**Small molecules in the liquid fraction of fermenting apple juice**

Apple juice from several varieties was fermented spontaneously by its resident microbes for up to three months. The clarified liquid (supernatant) was sampled over time, extracted with ethanol and analysed by LC-MS/MS. Compounds were named by matching fragmentation spectra to reference libraries.

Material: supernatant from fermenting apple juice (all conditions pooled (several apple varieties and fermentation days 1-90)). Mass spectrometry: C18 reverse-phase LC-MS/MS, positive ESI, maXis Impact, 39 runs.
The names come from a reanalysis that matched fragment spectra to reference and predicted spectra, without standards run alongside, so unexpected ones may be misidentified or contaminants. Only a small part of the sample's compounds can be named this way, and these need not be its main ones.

• Phenylalanine [seen in 16 of 39 runs]
• Pyridoxine [seen in 15 of 39 runs]
• Tetrahydroharman-3-carboxylic acid [seen in 11 of 39 runs]
• Tryptophan [seen in 10 of 39 runs]
• Tyr-C8:0 [seen in 10 of 39 runs]
• C10:0 N-Acyl tyrosine [seen in 6 of 39 runs]
• Pantothenic acid [seen in 6 of 39 runs]
• Kynurenic acid [seen in 5 of 39 runs]
• Riboflavin [seen in 4 of 39 runs]
• Adenine [seen in 3 of 39 runs]
• Phe-C8:0 [seen in 3 of 39 runs]
• Tyrosine [seen in 3 of 39 runs]
• Xanthurenic acid [seen in 3 of 39 runs]
• N6-Succinyladenosine [seen in 2 of 39 runs]
• Sinapic acid [seen in 2 of 39 runs]
• Valylproline [seen in 2 of 39 runs]

Several tryptophan metabolites appear, including kynurenic and xanthurenic acid, together with N-acyl tyrosine and phenylalanine conjugates of the kind bacteria produce. B vitamins such as pyridoxine, pantothenic acid and riboflavin can come from the fruit or from the microbes. Data are pooled across varieties and fermentation days.